Protein composition of human THP-1 monocytic leukemia cells [1-354 of 6024]

THP-1 is a human acute monocytic leukemia cell line that grows in suspension and is widely used as a model of blood monocytes. Here the cells were sampled undifferentiated, as the starting point for macrophage differentiation with a phorbol ester.

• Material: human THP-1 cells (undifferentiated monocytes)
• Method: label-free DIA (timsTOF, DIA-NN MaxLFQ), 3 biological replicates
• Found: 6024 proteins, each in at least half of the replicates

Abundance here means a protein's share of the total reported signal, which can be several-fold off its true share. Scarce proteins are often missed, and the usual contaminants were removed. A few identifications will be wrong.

1. H2AC20/H2AC18 (Histone H2A type 2-C) [26000 ppm]
2. H4C1 (Histone H4) [20000 ppm]
3. H2BC12/H2BC12L/H2BC5/… (Histone H2B type 1-K) [11000 ppm]
4. PPIA (Peptidyl-prolyl cis-trans isomerase A) [10000 ppm]
5. H3-7 (Histone H3-7) [10000 ppm]
6. H1-4 (Histone H1.4) [9500 ppm]
7. ACTB (Actin, cytoplasmic 1) [8800 ppm]
8. HSP90AB1 (Heat shock protein HSP 90-beta) [7900 ppm]
9. GAPDH (Glyceraldehyde-3-phosphate dehydrogenase) [7700 ppm]
10. H1-5 (Histone H1.5) [7300 ppm]
11. H3-3A (Histone H3.3) [6800 ppm]
12. RPS27A (Ubiquitin-ribosomal protein eS31 fusion protein) [6800 ppm]
13. HSPA8 (Heat shock cognate 71 kDa protein) [6500 ppm]
14. HNRNPA2B1 (Heterogeneous nuclear ribonucleoproteins A2/B1) [6500 ppm]
15. YWHAE (14-3-3 protein epsilon) [6300 ppm]
16. LDHB (L-lactate dehydrogenase B chain) [6000 ppm]
17. EEF1A1/EEF1A1P5 (Elongation factor 1-alpha 1) [5700 ppm]
18. CAP1 (Adenylyl cyclase-associated protein 1) [5200 ppm]
19. ENO1 (Alpha-enolase) [4800 ppm]
20. H2BC11/H2BC17/H2BC3/… (Histone H2B type 1-J) [4800 ppm]
21. HSPE1 (10 kDa heat shock protein, mitochondrial) [4800 ppm]
22. PPIB (Peptidyl-prolyl cis-trans isomerase B) [4600 ppm]
23. RAN (GTP-binding nuclear protein Ran) [4600 ppm]
24. LDHA (L-lactate dehydrogenase A chain) [4500 ppm]
25. PFN1 (Profilin-1) [4500 ppm]
26. TUBA1C (Tubulin alpha-1C chain) [4300 ppm]
27. TUBB (Tubulin beta chain) [4200 ppm]
28. MIF (Macrophage migration inhibitory factor) [4000 ppm]
29. HSPA6 (Heat shock 70 kDa protein 6) [3900 ppm]
30. CALR (Calreticulin) [3800 ppm]
31. PKM (Pyruvate kinase PKM) [3800 ppm]
32. CFL1 (Cofilin-1) [3700 ppm]
33. ALDOA (Fructose-bisphosphate aldolase A) [3700 ppm]
34. CALM1/CALM2/CALM3 (Calmodulin-1) [3600 ppm]
35. P4HB (Protein disulfide-isomerase) [3400 ppm]
36. ATP5F1A (ATP synthase F(1) complex subunit alpha, mitochondrial) [3200 ppm]
37. RPL23A (Large ribosomal subunit protein uL23) [3100 ppm]
38. NCL (Nucleolin) [3100 ppm]
39. HNRNPU (Heterogeneous nuclear ribonucleoprotein U) [3000 ppm]
40. ATP5F1B (ATP synthase F(1) complex subunit beta, mitochondrial) [3000 ppm]
41. LGALS1 (Galectin-1) [3000 ppm]
42. PGK1 (Phosphoglycerate kinase 1) [2900 ppm]
43. NME1 (Nucleoside diphosphate kinase A) [2900 ppm]
44. RPL27A (Large ribosomal subunit protein uL15) [2900 ppm]
45. RPS9 (Small ribosomal subunit protein uS4) [2900 ppm]
46. RPS8 (Small ribosomal subunit protein eS8) [2800 ppm]
47. LCP1 (Plastin-2) [2700 ppm]
48. MSN (Moesin) [2700 ppm]
49. MDH2 (Malate dehydrogenase, mitochondrial) [2500 ppm]
50. HSPA5 (Endoplasmic reticulum chaperone BiP) [2500 ppm]
51. PDIA3 (Protein disulfide-isomerase A3) [2500 ppm]
52. RAC2 (Ras-related C3 botulinum toxin substrate 2) [2400 ppm]
53. EEF2 (Elongation factor 2) [2400 ppm]
54. SUB1 (Activated RNA polymerase II transcriptional coactivator p15) [2400 ppm]
55. RPS15A (Small ribosomal subunit protein uS8) [2400 ppm]
56. HNRNPC (Heterogeneous nuclear ribonucleoproteins C1/C2) [2300 ppm]
57. TXN (Thioredoxin) [2300 ppm]
58. RPS21 (Small ribosomal subunit protein eS21) [2300 ppm]
59. PRDX1 (Peroxiredoxin-1) [2300 ppm]
60. CLIC1 (Chloride intracellular channel protein 1) [2300 ppm]
61. HNRNPH1 (Heterogeneous nuclear ribonucleoprotein H) [2300 ppm]
62. HNRNPK (Heterogeneous nuclear ribonucleoprotein K) [2200 ppm]
63. S100A11 (Protein S100-A11) [2200 ppm]
64. HSPD1 (60 kDa heat shock protein, mitochondrial) [2200 ppm]
65. RAB1A (Ras-related protein Rab-1A) [2200 ppm]
66. RPS19 (Small ribosomal subunit protein eS19) [2100 ppm]
67. TPI1 (Triosephosphate isomerase) [2100 ppm]
68. RPS6 (Small ribosomal subunit protein eS6) [2100 ppm]
69. PRDX6 (Peroxiredoxin-6) [2100 ppm]
70. TUBB4B (Tubulin beta-4B chain) [2100 ppm]
71. GLO1 (Lactoylglutathione lyase) [2000 ppm]
72. HSP90B1 (Endoplasmin) [2000 ppm]
73. HSP90AA1 (Heat shock protein HSP 90-alpha) [2000 ppm]
74. ANP32A (Acidic leucine-rich nuclear phosphoprotein 32 family member A) [2000 ppm]
75. SRSF1 (Serine/arginine-rich splicing factor 1) [2000 ppm]
76. PTMA (Prothymosin alpha) [1900 ppm]
77. PCBP2 (Poly(rC)-binding protein 2) [1900 ppm]
78. HNRNPA1 (Heterogeneous nuclear ribonucleoprotein A1) [1900 ppm]
79. RPL22 (Large ribosomal subunit protein eL22) [1900 ppm]
80. HMGB1 (High mobility group protein B1) [1900 ppm]
81. RPL35 (Large ribosomal subunit protein uL29) [1900 ppm]
82. S100A4 (Protein S100-A4) [1900 ppm]
83. RPS25 (Small ribosomal subunit protein eS25) [1800 ppm]
84. EIF4A1 (Eukaryotic initiation factor 4A-I) [1800 ppm]
85. SFPQ (Splicing factor, proline- and glutamine-rich) [1800 ppm]
86. H2AZ1/H2AZ2 (Histone H2A.Z) [1800 ppm]
87. YWHAB (14-3-3 protein beta/alpha) [1800 ppm]
88. CORO1A (Coronin-1A) [1800 ppm]
89. TRAP1 (Heat shock protein 75 kDa, mitochondrial) [1800 ppm]
90. ERP29 (Endoplasmic reticulum resident protein 29) [1800 ppm]
91. RPL7 (Large ribosomal subunit protein uL30) [1700 ppm]
92. SRSF6 (Serine/arginine-rich splicing factor 6) [1700 ppm]
93. MDH1 (Malate dehydrogenase, cytoplasmic) [1700 ppm]
94. TAGLN2 (Transgelin-2) [1700 ppm]
95. VIM (Vimentin) [1700 ppm]
96. FUS (RNA-binding protein FUS) [1700 ppm]
97. CCT8 (T-complex protein 1 subunit theta) [1700 ppm]
98. EZR (Ezrin) [1700 ppm]
99. RPSA (Small ribosomal subunit protein uS2) [1700 ppm]
100. S100A6 (Protein S100-A6) [1700 ppm]
101. RPL18 (Large ribosomal subunit protein eL18) [1700 ppm]
102. RPS3 (Small ribosomal subunit protein uS3) [1600 ppm]
103. ARHGDIB (Rho GDP-dissociation inhibitor 2) [1600 ppm]
104. SRSF2 (Serine/arginine-rich splicing factor 2) [1600 ppm]
105. PCBP1 (Poly(rC)-binding protein 1) [1600 ppm]
106. RPL12 (Large ribosomal subunit protein uL11) [1600 ppm]
107. RPL13 (Large ribosomal subunit protein eL13) [1600 ppm]
108. TPM3 (Tropomyosin alpha-3 chain) [1600 ppm]
109. SYNCRIP (Heterogeneous nuclear ribonucleoprotein Q) [1600 ppm]
110. RPS20 (Small ribosomal subunit protein uS10) [1600 ppm]
111. UBE2N (Ubiquitin-conjugating enzyme E2 N) [1600 ppm]
112. TUBA4A (Tubulin alpha-4A chain) [1600 ppm]
113. NPM1 (Nucleophosmin) [1600 ppm]
114. RAP1A (Ras-related protein Rap-1A) [1500 ppm]
115. CTSG (Cathepsin G) [1500 ppm]
116. RPL6 (Large ribosomal subunit protein eL6) [1500 ppm]
117. RPS16 (Small ribosomal subunit protein uS9) [1500 ppm]
118. RPL26L1 (Ribosomal protein uL24-like) [1500 ppm]
119. RHOA (Transforming protein RhoA) [1500 ppm]
120. EEF1B2 (Elongation factor 1-beta) [1500 ppm]
121. RPLP2 (Large ribosomal subunit protein P2) [1400 ppm]
122. PARK7 (Parkinson disease protein 7) [1400 ppm]
123. PTGES3 (Prostaglandin E synthase 3) [1400 ppm]
124. RPL31 (Large ribosomal subunit protein eL31) [1400 ppm]
125. EIF5A (Eukaryotic translation initiation factor 5A-1) [1400 ppm]
126. FDPS (Farnesyl pyrophosphate synthase) [1400 ppm]
127. HSPB1 (Heat shock protein beta-1) [1400 ppm]
128. SLC25A5 (ADP/ATP translocase 2) [1400 ppm]
129. CCT3 (T-complex protein 1 subunit gamma) [1400 ppm]
130. RPL4 (Large ribosomal subunit protein uL4) [1400 ppm]
131. RPS3A (Small ribosomal subunit protein eS1) [1400 ppm]
132. RPLP0 (Large ribosomal subunit protein uL10) [1400 ppm]
133. HNRNPDL (Heterogeneous nuclear ribonucleoprotein D-like) [1400 ppm]
134. CDC42 (Cell division control protein 42 homolog) [1400 ppm]
135. RPL36 (Large ribosomal subunit protein eL36) [1300 ppm]
136. TCP1 (T-complex protein 1 subunit alpha) [1300 ppm]
137. HSPA9 (Stress-70 protein, mitochondrial) [1300 ppm]
138. RPS13 (Small ribosomal subunit protein uS15) [1300 ppm]
139. RPS18 (Small ribosomal subunit protein uS13) [1300 ppm]
140. PTBP1 (Polypyrimidine tract-binding protein 1) [1300 ppm]
141. CCT4 (T-complex protein 1 subunit delta) [1300 ppm]
142. PA2G4 (Proliferation-associated protein 2G4) [1300 ppm]
143. HNRNPA3 (Heterogeneous nuclear ribonucleoprotein A3) [1200 ppm]
144. LAMP2 (Lysosome-associated membrane glycoprotein 2) [1200 ppm]
145. RACK1 (Small ribosomal subunit protein RACK1) [1200 ppm]
146. YWHAZ (14-3-3 protein zeta/delta) [1200 ppm]
147. ANP32B (Acidic leucine-rich nuclear phosphoprotein 32 family member B) [1200 ppm]
148. ANXA5 (Annexin A5) [1200 ppm]
149. MYL6 (Myosin light polypeptide 6) [1200 ppm]
150. RPS2 (Small ribosomal subunit protein uS5) [1200 ppm]
151. MACROH2A1 (Core histone macro-H2A.1) [1200 ppm]
152. GSTP1 (Glutathione S-transferase P) [1200 ppm]
153. XRCC5 (X-ray repair cross-complementing protein 5) [1200 ppm]
154. HLA-B (HLA class I histocompatibility antigen, B alpha chain) [1200 ppm]
155. TALDO1 (Transaldolase) [1200 ppm]
156. SRSF3 (Serine/arginine-rich splicing factor 3) [1200 ppm]
157. CS (Citrate synthase, mitochondrial) [1200 ppm]
158. RPS5 (Small ribosomal subunit protein uS7) [1200 ppm]
159. LAMP1 (Lysosome-associated membrane glycoprotein 1) [1200 ppm]
160. CA2 (Carbonic anhydrase 2) [1200 ppm]
161. RAB7A (Ras-related protein Rab-7a) [1200 ppm]
162. STMN1 (Stathmin) [1200 ppm]
163. AK2 (Adenylate kinase 2, mitochondrial) [1100 ppm]
164. RAB11B (Ras-related protein Rab-11B) [1100 ppm]
165. CCT6A (T-complex protein 1 subunit zeta) [1100 ppm]
166. ATP1A1 (Sodium/potassium-transporting ATPase subunit alpha-1) [1100 ppm]
167. ACAT2 (Acetyl-CoA acetyltransferase, cytosolic) [1100 ppm]
168. RNH1 (Ribonuclease inhibitor) [1100 ppm]
169. RPS27 (Small ribosomal subunit protein eS27) [1100 ppm]
170. CES1 (Liver carboxylesterase 1) [1100 ppm]
171. GSN (Gelsolin) [1100 ppm]
172. CAT (Catalase) [1100 ppm]
173. GNAI2 (Guanine nucleotide-binding protein G(i) subunit alpha-2) [1100 ppm]
174. RPL35A (Large ribosomal subunit protein eL33) [1100 ppm]
175. RPL19 (Large ribosomal subunit protein eL19) [1100 ppm]
176. HNRNPM (Heterogeneous nuclear ribonucleoprotein M) [1100 ppm]
177. ARPC4 (Actin-related protein 2/3 complex subunit 4) [1100 ppm]
178. ARHGDIA (Rho GDP-dissociation inhibitor 1) [1100 ppm]
179. RPL15 (Large ribosomal subunit protein eL15) [1100 ppm]
180. TKT (Transketolase) [1100 ppm]
181. TPM4 (Tropomyosin alpha-4 chain) [1100 ppm]
182. RAB5C (Ras-related protein Rab-5C) [1100 ppm]
183. PDIA6 (Protein disulfide-isomerase A6) [1100 ppm]
184. PPT1 (Palmitoyl-protein thioesterase 1) [1100 ppm]
185. HNRNPD (Heterogeneous nuclear ribonucleoprotein D0) [1100 ppm]
186. SNRPD3 (Small nuclear ribonucleoprotein Sm D3) [1000 ppm]
187. EEF1G (Elongation factor 1-gamma) [1000 ppm]
188. RPL5 (Large ribosomal subunit protein uL18) [1000 ppm]
189. RPL10A (Large ribosomal subunit protein uL1) [1000 ppm]
190. RPS12 (Small ribosomal subunit protein eS12) [1000 ppm]
191. PYCARD (Apoptosis-associated speck-like protein containing a CARD) [1000 ppm]
192. PGAM1 (Phosphoglycerate mutase 1) [1000 ppm]
193. RPL7A (Large ribosomal subunit protein eL8) [1000 ppm]
194. CAPZB (F-actin-capping protein subunit beta) [1000 ppm]
195. UBE2V1 (Ubiquitin-conjugating enzyme E2 variant 1) [1000 ppm]
196. RPL27 (Large ribosomal subunit protein eL27) [990 ppm]
197. SUMO2 (Small ubiquitin-related modifier 2) [990 ppm]
198. RPS11 (Small ribosomal subunit protein uS17) [990 ppm]
199. ARPC5 (Actin-related protein 2/3 complex subunit 5) [990 ppm]
200. FLNA (Filamin-A) [980 ppm]
201. TMPO (Lamina-associated polypeptide 2, isoform alpha) [980 ppm]
202. DDX17 (Probable ATP-dependent RNA helicase DDX17) [980 ppm]
203. RPS4X (Small ribosomal subunit protein eS4, X isoform) [970 ppm]
204. STIP1 (Stress-induced-phosphoprotein 1) [960 ppm]
205. CCT2 (T-complex protein 1 subunit beta) [960 ppm]
206. RPL30 (Large ribosomal subunit protein eL30) [960 ppm]
207. YBX1 (Y-box-binding protein 1) [950 ppm]
208. RPL13A (Large ribosomal subunit protein uL13) [950 ppm]
209. YWHAG (14-3-3 protein gamma) [940 ppm]
210. RBBP7 (Histone-binding protein RBBP7) [940 ppm]
211. FASN (Fatty acid synthase) [930 ppm]
212. RPS7 (Small ribosomal subunit protein eS7) [920 ppm]
213. RPS14 (Small ribosomal subunit protein uS11) [910 ppm]
214. GPI (Glucose-6-phosphate isomerase) [900 ppm]
215. CACYBP (Calcyclin-binding protein) [900 ppm]
216. PRDX2 (Peroxiredoxin-2) [900 ppm]
217. RAB14 (Ras-related protein Rab-14) [900 ppm]
218. NME2 (Nucleoside diphosphate kinase B) [890 ppm]
219. PHGDH (D-3-phosphoglycerate dehydrogenase) [890 ppm]
220. BANF1 (Barrier-to-autointegration factor) [880 ppm]
221. SLC25A3 (Solute carrier family 25 member 3) [880 ppm]
222. DUT (Deoxyuridine 5'-triphosphate nucleotidohydrolase, mitochondrial) [880 ppm]
223. DHX9 (ATP-dependent RNA helicase A) [880 ppm]
224. ACTR3 (Actin-related protein 3) [870 ppm]
225. RPS26 (Small ribosomal subunit protein eS26) [870 ppm]
226. PCNA (Proliferating cell nuclear antigen) [860 ppm]
227. YWHAQ (14-3-3 protein theta) [860 ppm]
228. GANAB (Neutral alpha-glucosidase AB) [860 ppm]
229. FAU (Ubiquitin-like FUBI-ribosomal protein eS30 fusion protein) [850 ppm]
230. GDI2 (Rab GDP dissociation inhibitor beta) [850 ppm]
231. RPL34 (Large ribosomal subunit protein eL34) [850 ppm]
232. ARPC2 (Actin-related protein 2/3 complex subunit 2) [850 ppm]
233. SET (Protein SET) [840 ppm]
234. PSMA4 (Proteasome subunit alpha type-4) [840 ppm]
235. ARPC3 (Actin-related protein 2/3 complex subunit 3) [830 ppm]
236. ACTN4 (Alpha-actinin-4) [820 ppm]
237. CCT7 (T-complex protein 1 subunit eta) [810 ppm]
238. APEX1 (DNA repair nuclease/redox regulator APEX1) [810 ppm]
239. PGD (6-phosphogluconate dehydrogenase, decarboxylating) [800 ppm]
240. ASS1 (Argininosuccinate synthase) [800 ppm]
241. RPL14 (Large ribosomal subunit protein eL14) [800 ppm]
242. U2AF1 (Splicing factor U2AF 35 kDa subunit) [790 ppm]
243. BSG (Basigin) [790 ppm]
244. DDX39B (Spliceosome RNA helicase DDX39B) [780 ppm]
245. ARF5 (ADP-ribosylation factor 5) [780 ppm]
246. RANGAP1 (Ran GTPase-activating protein 1) [770 ppm]
247. S100A8 (Protein S100-A8) [770 ppm]
248. MYH9 (Myosin-9) [770 ppm]
249. DDOST (Dolichyl-diphosphooligosaccharide--protein glycosyltransferase 48 kDa subunit) [770 ppm]
250. RPL24 (Large ribosomal subunit protein eL24) [770 ppm]
251. NONO (Non-POU domain-containing octamer-binding protein) [770 ppm]
252. PDIA4 (Protein disulfide-isomerase A4) [760 ppm]
253. PSAP (Prosaposin) [760 ppm]
254. EIF4A3 (Eukaryotic initiation factor 4A-III) [760 ppm]
255. TRIM28 (Transcription intermediary factor 1-beta) [760 ppm]
256. RPL8 (Large ribosomal subunit protein uL2) [750 ppm]
257. TUFM (Elongation factor Tu, mitochondrial) [750 ppm]
258. KHSRP (Far upstream element-binding protein 2) [750 ppm]
259. RPS28 (Small ribosomal subunit protein eS28) [740 ppm]
260. DDX5 (Probable ATP-dependent RNA helicase DDX5) [740 ppm]
261. EEF1D (Elongation factor 1-delta) [740 ppm]
262. LMNB1 (Lamin-B1) [740 ppm]
263. RPL3 (Large ribosomal subunit protein uL3) [740 ppm]
264. RPL17 (Large ribosomal subunit protein uL22) [730 ppm]
265. ATP5MG (ATP synthase F(0) complex subunit g, mitochondrial) [730 ppm]
266. RPN1 (Dolichyl-diphosphooligosaccharide--protein glycosyltransferase subunit 1) [730 ppm]
267. ANXA4 (Annexin A4) [720 ppm]
268. RPL11 (Large ribosomal subunit protein uL5) [710 ppm]
269. HINT1 (Adenosine 5'-monophosphoramidase HINT1) [710 ppm]
270. ITGB2 (Integrin beta-2) [710 ppm]
271. VCP (Transitional endoplasmic reticulum ATPase) [710 ppm]
272. HDAC1 (Histone deacetylase 1) [700 ppm]
273. RPL21 (Large ribosomal subunit protein eL21) [700 ppm]
274. LMNA (Prelamin-A/C) [700 ppm]
275. TMSB4X (Thymosin beta-4) [700 ppm]
276. PARP1 (Poly [ADP-ribose] polymerase 1) [690 ppm]
277. PAICS (Bifunctional phosphoribosylaminoimidazole carboxylase/phosphoribosylaminoimidazole succinocarboxamide synthetase) [690 ppm]
278. PSMB1 (Proteasome subunit beta type-1) [690 ppm]
279. NASP (Nuclear autoantigenic sperm protein) [690 ppm]
280. HNRNPL (Heterogeneous nuclear ribonucleoprotein L) [680 ppm]
281. APRT (Adenine phosphoribosyltransferase) [680 ppm]
282. HADHB (Trifunctional enzyme subunit beta, mitochondrial) [680 ppm]
283. SRP9 (Signal recognition particle 9 kDa protein) [680 ppm]
284. HDGF (Hepatoma-derived growth factor) [680 ppm]
285. MNDA (Myeloid cell nuclear differentiation antigen) [680 ppm]
286. LRRC59 (Leucine-rich repeat-containing protein 59) [680 ppm]
287. PRKCSH (Glucosidase 2 subunit beta) [680 ppm]
288. RPL18A (Large ribosomal subunit protein eL20) [680 ppm]
289. SSB (Lupus La protein) [680 ppm]
290. XRCC6 (X-ray repair cross-complementing protein 6) [680 ppm]
291. CLTC (Clathrin heavy chain 1) [670 ppm]
292. PEBP1 (Phosphatidylethanolamine-binding protein 1) [670 ppm]
293. TMED9 (Transmembrane emp24 domain-containing protein 9) [670 ppm]
294. DDX3X (ATP-dependent RNA helicase DDX3X) [670 ppm]
295. SNRPD2 (Small nuclear ribonucleoprotein Sm D2) [660 ppm]
296. CLTA (Clathrin light chain A) [660 ppm]
297. SNRPF (Small nuclear ribonucleoprotein F) [660 ppm]
298. PHB1 (Prohibitin 1) [650 ppm]
299. LSM3 (U6 snRNA-associated Sm-like protein LSm3) [650 ppm]
300. NUTF2 (Nuclear transport factor 2) [650 ppm]
301. PRDX3 (Thioredoxin-dependent peroxide reductase, mitochondrial) [650 ppm]
302. PSME1 (Proteasome activator complex subunit 1) [650 ppm]
303. CAPZA1 (F-actin-capping protein subunit alpha-1) [640 ppm]
304. DBI (Acyl-CoA-binding protein) [640 ppm]
305. AHCY (Adenosylhomocysteinase) [630 ppm]
306. NAP1L1 (Nucleosome assembly protein 1-like 1) [630 ppm]
307. ATP5PD (ATP synthase peripheral stalk subunit d, mitochondrial) [630 ppm]
308. CCT5 (T-complex protein 1 subunit epsilon) [630 ppm]
309. LMAN2 (Vesicular integral-membrane protein VIP36) [630 ppm]
310. ILF3 (Interleukin enhancer-binding factor 3) [630 ppm]
311. MT-CO2 (Cytochrome c oxidase subunit 2) [630 ppm]
312. SSR1 (Translocon-associated protein subunit alpha) [620 ppm]
313. U2AF2 (Splicing factor U2AF 65 kDa subunit) [620 ppm]
314. ZMPSTE24 (CAAX prenyl protease 1 homolog) [620 ppm]
315. SOD1 (Superoxide dismutase [Cu-Zn]) [620 ppm]
316. PSMA7 (Proteasome subunit alpha type-7) [620 ppm]
317. ACLY (ATP-citrate synthase) [610 ppm]
318. SH3BGRL (Adapter SH3BGRL) [610 ppm]
319. GNB1 (Guanine nucleotide-binding protein G(I)/G(S)/G(T) subunit beta-1) [610 ppm]
320. RPL9 (Large ribosomal subunit protein uL6) [610 ppm]
321. CAPG (Macrophage-capping protein) [610 ppm]
322. RPN2 (Dolichyl-diphosphooligosaccharide--protein glycosyltransferase subunit 2) [610 ppm]
323. ALDOC (Fructose-bisphosphate aldolase C) [610 ppm]
324. UBE2I (SUMO-conjugating enzyme UBC9) [600 ppm]
325. SRSF7 (Serine/arginine-rich splicing factor 7) [600 ppm]
326. DAZAP1 (DAZ-associated protein 1) [600 ppm]
327. HADHA (Trifunctional enzyme subunit alpha, mitochondrial) [600 ppm]
328. RBM8A (RNA-binding protein 8A) [590 ppm]
329. CSTB (Cystatin-B) [590 ppm]
330. AARS1 (Alanine--tRNA ligase, cytoplasmic) [590 ppm]
331. RAB27A (Ras-related protein Rab-27A) [580 ppm]
332. RPL10 (Large ribosomal subunit protein uL16) [580 ppm]
333. RPL23 (Large ribosomal subunit protein uL14) [580 ppm]
334. DDX21 (Nucleolar RNA helicase 2) [570 ppm]
335. RBBP4 (Histone-binding protein RBBP4) [570 ppm]
336. LSM7 (U6 snRNA-associated Sm-like protein LSm7) [570 ppm]
337. ST13 (Hsc70-interacting protein) [560 ppm]
338. VAT1 (Synaptic vesicle membrane protein VAT-1 homolog) [560 ppm]
339. WDR1 (WD repeat-containing protein 1) [550 ppm]
340. NARS1 (Asparagine--tRNA ligase, cytoplasmic) [550 ppm]
341. SHMT2 (Serine hydroxymethyltransferase, mitochondrial) [550 ppm]
342. CANX (Calnexin) [550 ppm]
343. MYL12B/MYL12A (Myosin regulatory light chain 12B) [550 ppm]
344. CD63 (CD63 antigen) [540 ppm]
345. FABP5 (Fatty acid-binding protein 5) [540 ppm]
346. PSMA1 (Proteasome subunit alpha type-1) [540 ppm]
347. TMOD3 (Tropomodulin-3) [540 ppm]
348. TPP2 (Tripeptidyl-peptidase 2) [540 ppm]
349. IPO5 (Importin-5) [540 ppm]
350. CSE1L (Exportin-2) [540 ppm]
351. RPL36AL (Ribosomal protein eL42-like) [530 ppm]
352. TPD52L2 (Tumor protein D54) [530 ppm]
353. PRDX5 (Peroxiredoxin-5, mitochondrial) [530 ppm]
354. CNPY2 (Protein canopy homolog 2) [530 ppm]

Histones, translation elongation factors, chaperones and glycolytic enzymes lead the list, as expected for rapidly dividing cultured cells. Macrophage migration inhibitory factor is also among the more abundant proteins.